# Ig-like domain-containing protein (F7DKI0) in Macaca mulatta

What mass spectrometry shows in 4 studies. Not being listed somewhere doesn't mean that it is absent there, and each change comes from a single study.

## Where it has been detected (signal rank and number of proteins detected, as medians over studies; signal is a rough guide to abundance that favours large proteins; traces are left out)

ovary: #33 of 4400 (1 study)
stomach: #46 of 6600 (1 study)
ileocecum: #55 of 5300 (1 study)
cecum: #62 of 6500 (1 study)
lung: #67 of 6200 (1 study)
carotid artery: #65 of 4500 (1 study)
spleen: #90 of 6400 (1 study)
adrenal gland: #110 of 7100 (1 study)
skin of back: #100 of 5300 (1 study)
femoral vein: #110 of 3300 (1 study)
fallopian tube: #160 of 6400 (1 study)
seminal plasma: #84 of 1600 (1 study)
aortic arch: #170 of 4800 (1 study)
aqueous humor: #33 of 170 (1 study)
thymus: #220 of 6800 (1 study)
femoral artery: #220 of 3500 (1 study)
thyroid gland: #370 of 5000 (1 study)
uterus: #400 of 4800 (1 study)
heart: #340 of 3300 (1 study)
duodenum: #610 of 5900 (1 study)
liver: #560 of 4900 (1 study)
pancreas: #790 of 5300 (1 study)
skeletal muscle: #540 of 2000 (1 study)
pituitary gland: #1200 of 7200 (1 study)
superior temporal gyrus: #1100 of 6000 (1 study)
kidney: #1400 of 5900 (1 study)
supramarginal gyrus: #2100 of 6200 (1 study)

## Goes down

gestation day 110 vs day 85 [albumin-depleted amniotic fluid from pregnant rhesus macaques]: 1.8-fold (n=7)
gestation day 135 vs day 85 [albumin-depleted amniotic fluid from pregnant rhesus macaques]: 1.5-fold (n=7)